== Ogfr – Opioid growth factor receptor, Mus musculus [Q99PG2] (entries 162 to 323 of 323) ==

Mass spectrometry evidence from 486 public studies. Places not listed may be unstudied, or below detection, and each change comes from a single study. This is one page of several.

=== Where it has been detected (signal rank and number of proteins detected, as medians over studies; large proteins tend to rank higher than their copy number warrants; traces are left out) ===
  bone marrow; rank 3100 of 7600 (2 studies, 3000 to 3100)
  cerebral cortex; rank 2900 of 6600 (9 studies, middle half 1900 to 3800)
  cortico-hippocampal neurons; rank 2200 of 3800 (1 study)
  visceral adipose tissue; rank 3300 of 8700 (1 study)
  cortical cultures (Mus musculus with Human alphaherpesvirus 1); rank 2300 of 4100 (1 study)
  sciatic nerve; rank 2900 of 6400 (5 studies, 1600 to 3900)
  midbrain; rank 2600 of 5100 (1 study)
  glomeruli; rank 3600 of 9700 (1 study)
  colon; rank 2800 of 6100 (6 studies, 1500 to 3300)
  preosteoclasts; rank 2700 of 5600 (1 study)
  glomerulus; rank 2600 of 5100 (2 studies, 2500 to 2800)
  cortical cultures; rank 2400 of 4200 (1 study)
  IMG microglial cells; rank 3300 of 7700 (2 studies, 2800 to 3700)
  mini-oocytes; rank 2900 of 6000 (1 study)
  left atrium; rank 2700 of 5300 (2 studies, 2600 to 2800)
  hippocampus; rank 2600 of 5000 (21 studies, middle half 2400 to 3200)
  gastruloids; rank 2700 of 5000 (1 study)
  gastrocnemius muscle; rank 2600 of 4700 (2 studies, 1700 to 3400)
  dentate gyrus granule cell layer; rank 2400 of 3700 (1 study)
  kidney glomerulus; rank 3600 of 8800 (1 study)
  γδT17 cells; rank 3000 of 6100 (1 study)
  pancreatic islets; rank 3300 of 7200 (4 studies, 2400 to 3500)
  calvaria; rank 2600 of 4600 (1 study)
  intestinal epithelial cells; rank 3300 of 7300 (1 study)
  embryonic stem cells; rank 2900 of 5700 (13 studies, middle half 2900 to 3300)
  calvarial osteoblasts; rank 2700 of 4800 (1 study)
  embryo; rank 2800 of 5400 (2 studies, 2700 to 3000)
  muscle stem cells; rank 3000 of 5900 (2 studies, 2600 to 3300)
  astrocytes; rank 3200 of 6800 (2 studies, 2700 to 3700)
  primary hepatocytes; rank 2800 of 4900 (2 studies, 2500 to 3000)
  lung; rank 3100 of 6300 (13 studies, middle half 2400 to 4200)
  right ventricle; rank 2800 of 4900 (3 studies, 2400 to 3300)
  kidney; rank 3200 of 6600 (13 studies, middle half 2200 to 3600)
  full-grown oocytes; rank 2300 of 3400 (1 study)
  kidney medullary cells; rank 2600 of 4200 (1 study)
  intestinal crypts; rank 2500 of 4100 (1 study)
  ileum; rank 3100 of 6100 (1 study)
  right atrium; rank 3000 of 5500 (2 studies)
  epididymal white adipose tissue; rank 3300 of 6700 (2 studies, 2600 to 4000)
  late 1-cell embryo; rank 2900 of 5200 (2 studies, 2400 to 3400)
  proximal colon; rank 3200 of 5900 (1 study)
  reprogrammed hepatocytes; rank 2500 of 3800 (1 study)
  neural retina; rank 3300 of 6200 (2 studies, 2600 to 4000)
  bone marrow inflammatory monocytes; rank 3500 of 6700 (1 study)
  left ventricle; rank 3000 of 4900 (4 studies, 2200 to 3800)
  colon (Mus musculus with Citrobacter rodentium); rank 2900 of 4700 (1 study)
  primary myoblasts; rank 3300 of 6000 (1 study)
  splenic red pulp macrophages; rank 3500 of 6400 (1 study)
  CGR8 cells; rank 3400 of 6000 (1 study)
  distal colon; rank 3400 of 6000 (1 study)
  cecum; rank 2900 of 4200 (1 study)
  spermatocytes; rank 3800 of 7000 (1 study)
  pancreatic cancer organoids; rank 3300 of 5100 (1 study)
  C2C12 myotubes; rank 3300 of 5300 (2 studies, 2300 to 4400)
  subcutaneous white adipose tissue; rank 3600 of 6100 (3 studies, 2800 to 4000)
  corpus callosum; rank 3400 of 5100 (2 studies, 2700 to 4000)
  C2C12 cells; rank 3700 of 6100 (2 studies, 2500 to 4800)
  NSC-34 cells; rank 3800 of 6300 (1 study)
  adipose tissue; rank 3900 of 6500 (1 study)
  MEF cells; rank 3500 of 5100 (1 study)
  spinal cord; rank 3500 of 5300 (2 studies, 2200 to 4800)
  MH22a cells; rank 3900 of 6300 (1 study)
  pancreas; rank 4400 of 7900 (1 study)
  hypothalamus; rank 3900 of 6300 (4 studies, 2000 to 4000)
  stomach; rank 4400 of 7700 (3 studies, 2100 to 4600)
  paw skin; rank 4200 of 6900 (2 studies, 3900 to 4600)
  gonadal white adipocytes; rank 4600 of 7600 (1 study)
  dorsal root ganglion; rank 4600 of 7900 (3 studies, 1700 to 5000)
  cortical astrocytes; rank 4300 of 6500 (1 study)
  N9 microglia; rank 4200 of 6300 (1 study)
  MIN6 cells; rank 5300 of 8300 (1 study)

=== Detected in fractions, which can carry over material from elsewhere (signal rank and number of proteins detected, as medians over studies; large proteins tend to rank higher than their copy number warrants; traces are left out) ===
  MH-S cells, extracellular vesicles; rank 510 of 4300 (1 study)
  T-cell blasts, T-cell immunological synaptosomes; rank 520 of 3300 (1 study)
  bone marrow, cytoplasm; rank 1200 of 7300 (1 study)
  primary myoblasts, cytoplasm; rank 1100 of 3800 (1 study)
  bone marrow neutrophils, neutrophil extracellular traps; rank 1200 of 4600 (1 study)
  cerebral cortex, synaptoneurosomes; rank 1800 of 8600 (1 study)
  hippocampus, cytosol; rank 1900 of 7800 (1 study)
  cerebral cortex, cytosol; rank 2000 of 8200 (1 study)
  gonadal white adipocytes, culture medium; rank 2000 of 6900 (1 study)

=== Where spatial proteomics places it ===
  cytoplasm; liver

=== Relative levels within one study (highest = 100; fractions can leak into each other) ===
  thymus 100, spleen 31, lung 8
  late 1-cell embryo 100, late 2-cell embryo 89, 8-cell embryo 85, MII oocytes 81, down to blastocyst 37
  BV-2 cells 100, cultured microglia 72, microglia 14
  small intestine 100, liver 55, kidney 39, gonadal adipose tissue 30, down to stomach 14
  fractions of neural stem cells: cytosol 100, whole 47, nucleus 8

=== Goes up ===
  50 uM H2O2 for 12 h vs untreated — mouse 661W photoreceptor-derived cells — 1.6× (n=3)
  LPS + IL-4 stimulation vs naive — primary B cells from mouse lymph nodes, activated in culture — 2.4× (n=3)
  activated vs naive — primary B cells from mouse lymph nodes — 1.9× (n=3)
  LPS and IL-4 (24 h) vs naive — CD19+ B cells sorted from lymph nodes of adult C57BL/6 mice — 2.6× (n=3)
  anti-CD40 (40 h) vs naive — B cells purified from lymph nodes of adult C57BL/6 mice — 2.1× (n=3)
  anti-CD40 + IL-4 (40 h) vs naive — B cells purified from lymph nodes of adult C57BL/6 mice — 2.3× (n=3)
  anti-IgM (40 h) vs naive — B cells purified from lymph nodes of adult C57BL/6 mice — 2.2× (n=3)
  anti-IgM + anti-CD40 (40 h) vs naive — B cells purified from lymph nodes of adult C57BL/6 mice — 2.8× (n=3); this study has 2 more such comparisons
  Compound 27 Elovl1 inhibitor (7 days) vs vehicle — membrane fraction of bone marrow cells from INR leukemic mice co-cultured with bone marrow endothelial cells — 1.8× (n=3)
  LPS (10 ng/ml, 24 h) vs untreated — bone marrow-derived macrophages differentiated in vitro with M-CSF from C57BL/6J mice — 1.6× (n=4)
  DSS colitis day 10 vs healthy — decellularized extracellular matrix of colon from mice — 1.6× (n=5)
  ZNG1 mutant vs wild type, both with Beng50 — cultured mouse cells with mutant ZNG1 vs cultured mouse cells with wild-type ZNG1 — 1.8× (n=4)
  72 h of epiblast-like cell induction vs untreated — mouse embryonic stem cells (E14TG2a) differentiated towards epiblast-like cells — 2× (n=4)
  serum/LIF steady state vs 2iL ground state — mouse E14Tg2a embryonic stem cells — 1.7× (n=3)
  48 h vs 0 h — mouse embryonic stem cell-derived gastruloids — 1.9× (n=3)
  72 h vs 0 h — mouse embryonic stem cell-derived gastruloids — 2.2× (n=3)
  96 h vs 0 h — mouse embryonic stem cell-derived gastruloids — 2.7× (n=3)
  120 h vs 0 h — mouse embryonic stem cell-derived gastruloids — 2.3× (n=3)
  LPS (24 h) vs untreated, in wild type cells — immortalized adult-derived mouse microglial (IMG) cells — 2.6× (n=3)
  LPS (24 h) vs untreated, in Kdm5b knockout cells — immortalized adult-derived mouse microglial (IMG) cells — 1.8× (n=3)
  LPS (6 h) vs untreated, in MARCKS knockout cells — immortalized mouse macrophages with CRISPR MARCKS knockout — 3.3× (n=3)
  LPS (24 h) vs untreated, in MARCKS knockout cells — immortalized mouse macrophages with CRISPR MARCKS knockout — 5.8× (n=3)
  sepsis-associated acute kidney injury vs sepsis without kidney injury, both 24 h after LPS — kidney of adult male C57BL/6 mice — 1.5× (n=6)
  ethanol vs untreated, in wild-type cells — mouse kidney medullary (KM) cells — 2.8× (n=3)
  ethanol vs untreated, in Bbs4 knockout cells — mouse kidney medullary (KM) cells — 2.2× (n=3)
  Slc33a1 knockout with empty vector vs Slc33a1 cDNA add-back — Slc33a1 knockout KPK mouse lung cancer cells — 1.3× (n=3)
  hepatocyte-specific Atg7 knockout vs control — cytoplasmic fraction of livers from 3-month-old C57BL/6 mice — 2×
  Neisseria OMVs (50 µg/mL, 24 h) vs PBS — mouse macrophages in culture — 3.8× (n=3)
  4F mini-oocytes (day 21) vs in vivo fully grown oocytes — oocyte-like cells (mini-oocytes) induced in culture from mouse embryonic stem cells vs fully grown oocytes collected from ovaries of mice — 1.7× (n=3)
  8F mini-oocytes (day 21) vs in vivo fully grown oocytes — oocyte-like cells (mini-oocytes) induced in culture from mouse embryonic stem cells vs fully grown oocytes collected from ovaries of mice — 2.6× (n=3)
  LPS vs untreated, in ROSA control knockout cells — RAW264.7-Dox-Cas9 mouse macrophage cells with Cas9 induced by doxycycline — 1.9× (n=3)
  zileuton vs vehicle gel, both with imiquimod — back skin of adult mice — 1.6× (n=6)
  early pachytene vs zygotene spermatocytes — sorted male germ cells from mouse testis — 2.4× (n=3)

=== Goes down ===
  4 weeks vs 1 week of age — brain of C57BL/6J mice — 2.3× (n=9)
  Mtch2 siRNA knockdown vs control siRNA — mitochondria isolated from immortalized mouse brown adipocytes differentiated in culture — 1.6× (n=4)
  sorafenib vs DMSO — C2C12 mouse myotubes — 1.6× (n=3)
  Lrrc58 siRNA A vs scramble siRNA — primary hepatocytes isolated from mouse liver, cultured — 1.5× (n=5)
  Mettl9 knockout vs wild type — neural stem cells differentiated in culture from mouse E14 embryonic stem cells — 1.5× (n=3)
  cycloheximide vs control — mouse NIH/3T3 fibroblasts — 1.7× (n=4)
  postnatal day 15 vs day 10 — oocytes isolated from mouse ovaries — 1.8× (n=6)
  Ube2h conditional knockout (Vav1-Cre) vs wild type — sorted blood reticulocytes of mice — 1.4× (n=3)

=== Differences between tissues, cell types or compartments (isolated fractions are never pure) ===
  brain capillary fraction vs whole brain lysate — Mus musculus — 4.3× lower (n=4)
  GFP-positive interneurons vs GFP-negative cells, both sham — Mus musculus — 2.7× higher (n=6)
  BFP-positive vs reporter-negative cells — FACS-sorted cells from mouse embryonic stem cell-derived gastruloids — 2.7× lower (n=3)
  kidney vs brain — Mus musculus — 1.4× lower (n=2)
  Lgr5-high cells vs Lgr5-low cells — Mus musculus — 3.7× higher (n=12)
  lung vs liver, ZT7 — Mus musculus nuclear extract — 3.4× higher (n=3)
  nucleus vs whole cell input — mouse neural stem cells — 5.4× lower (n=4)
  nucleus vs cytosol — mouse neural stem cells — 12× lower (n=4)
  TIS vs parental cell lysate — Mus musculus T-cell blasts — quantified only in CD4 T cells (n=3)
  TIS vs parental cell lysate — Mus musculus T-cell blasts — 23× higher (n=3)
  exosomes vs parental cell lysate — Mus musculus T-cell blasts — 4.1× higher (n=3)
  thymus vs spleen — Mus musculus — 2.7× higher (n=3)

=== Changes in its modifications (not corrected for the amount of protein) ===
  S310 phosphorylation (Q99PG2): MEK inhibitor vs DMSO — mouse Ba/F3 pro-B cells expressing JAK2 V617F — 1.6× higher (n=4)
  S310 phosphorylation (Q99PG2): HBSS starvation (1 h) vs fed DMEM, in ULK1-re-expressing cells — ULK1/ULK2 double knockout mouse embryonic fibroblasts — 2.2× higher (n=5)
  S359 phosphorylation (Q99PG2): HBSS starvation (1 h) vs fed DMEM, in ULK1-re-expressing cells — ULK1/ULK2 double knockout mouse embryonic fibroblasts — 1.6× higher (n=5)
  S361 phosphorylation (Q99PG2): HBSS starvation (1 h) vs fed DMEM, in ULK1-re-expressing cells — ULK1/ULK2 double knockout mouse embryonic fibroblasts — 1.6× higher (n=5)
  S365 phosphorylation (Q99PG2): high KCl (56 mM, 5 min) vs low KCl (5.6 mM, 5 min) — cultured hippocampal neurons from mouse embryos (DIV21) — 1.6× higher (n=4)
  S403 phosphorylation (Q99PG2): insulin (100 nM, 10 min) vs no insulin, in control cells — mouse 3T3-L1 adipocytes differentiated in culture — 1.7× higher (n=6)
  S403 phosphorylation (Q99PG2): insulin (100 nM, 10 min) vs no insulin, in dexamethasone-treated cells — mouse 3T3-L1 adipocytes differentiated in culture — 1.8× higher (n=4)
  S403 phosphorylation (Q99PG2): insulin (100 nM, 10 min) vs no insulin, in MPQ-treated cells — mouse 3T3-L1 adipocytes differentiated in culture — 1.7× higher (n=4)
  S403 phosphorylation (Q99PG2): Ybx1 shRNA knockdown vs non-targeting shRNA — mouse Ba/F3 pro-B cells expressing JAK2 V617F — 1.5× lower (n=4)
  S403 phosphorylation (Q99PG2): quizartinib (24 h) vs untreated — mouse Ba/F3 cells expressing FLT3-ITD with the insertion in the juxtamembrane domain — 2× lower (n=4)
  S403 phosphorylation (Q99PG2): p38a deletion (4-hydroxytamoxifen) vs ethanol vehicle — mouse mammary tumour cells with a conditional p38a (Mapk14) allele, SILAC-labelled cultures, phosphopeptide-enriched — 1.7× higher (n=7)
  S452 phosphorylation (Q99PG2): JAK2 V617F vs wild-type JAK2, both untreated — mouse Ba/F3 pro-B cells expressing JAK2 — quantified only in V617F untreated (n=4)
  S473 phosphorylation (Q99PG2): chronic insulin vs untreated, both insulin-stimulated — mouse 3T3-L1 adipocytes differentiated in culture — 2× lower (n=4)
  S473 phosphorylation (Q99PG2): TNF vs untreated, both insulin-stimulated — mouse 3T3-L1 adipocytes differentiated in culture — 1.8× higher (n=4)
  S473 phosphorylation (Q99PG2): Ybx1 shRNA knockdown vs non-targeting shRNA — mouse Ba/F3 pro-B cells expressing JAK2 V617F — 1.6× lower (n=4)
  S554 phosphorylation (Q99PG2): HBSS starvation (1 h) vs fed DMEM, in ULK1-re-expressing cells — ULK1/ULK2 double knockout mouse embryonic fibroblasts — 1.9× higher (n=5)
  S563 phosphorylation (Q99PG2): TNF vs untreated, both insulin-stimulated — mouse 3T3-L1 adipocytes differentiated in culture — 1.7× higher (n=4)
  S563 phosphorylation (Q99PG2): HBSS starvation (1 h) vs fed DMEM, in ULK1-re-expressing cells — ULK1/ULK2 double knockout mouse embryonic fibroblasts — 1.7× higher (n=5)
  S581 phosphorylation (Q99PG2): HBSS starvation (1 h) vs fed DMEM, in ULK1-re-expressing cells — ULK1/ULK2 double knockout mouse embryonic fibroblasts — 1.6× higher (n=5)
  S590 phosphorylation (Q99PG2): JAK2 V617F vs wild-type JAK2, both untreated — mouse Ba/F3 pro-B cells expressing JAK2 — 1.6× higher (n=4)
  S618 phosphorylation (Q99PG2): human ULK1 re-expression vs vector control, both starved in HBSS — ULK1/ULK2 double knockout mouse embryonic fibroblasts — 3.7× higher (n=5)
  S618 phosphorylation (Q99PG2): etoposide (0.5 µM, 4 h) vs untreated — mouse embryonic stem cells grown in SILAC medium — 16× higher (n=2)
  T610 phosphorylation (Q99PG2): chronic insulin vs untreated, both insulin-stimulated — mouse 3T3-L1 adipocytes differentiated in culture — 3.8× higher (n=4)